Bos taurus ITGA3 – Integrin alpha-3

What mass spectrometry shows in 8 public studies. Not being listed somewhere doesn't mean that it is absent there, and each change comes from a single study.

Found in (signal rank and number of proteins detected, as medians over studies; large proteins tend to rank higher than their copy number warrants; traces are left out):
- MDBK cells; #780 of 3100 (1 study)
- MDBK cells (Bos taurus with Caprine alphaherpesvirus 1); #890 of 3100 (1 study)
- granulosa cells; #1000 of 4100 (1 study)
- myoblasts; #1200 of 4800 (1 study)
- kidney; #1400 of 5200 (1 study)
- rumen epithelium; #1700 of 3000 (1 study)
- anterior pituitary; #2100 of 3800 (1 study)

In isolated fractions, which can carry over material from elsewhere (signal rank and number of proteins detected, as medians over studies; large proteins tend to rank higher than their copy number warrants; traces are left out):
- uterine fluid, extracellular vesicles; #330 of 2100 (1 study)

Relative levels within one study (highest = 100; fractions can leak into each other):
- oviduct decellularized extracellular matrix 100, endometrium decellularized extracellular matrix 51, ovarian medulla decellularized extracellular matrix 30

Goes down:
- primary bovine myoblast lines derived from skeletal muscle and expanded in culture; conventional differentiation medium vs undifferentiated myoblasts in myoblast medium: 2× (n=2)

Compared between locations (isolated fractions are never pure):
- Bos taurus decellularized extracellular matrix; endometrium vs oviduct: 2× lower (n=10)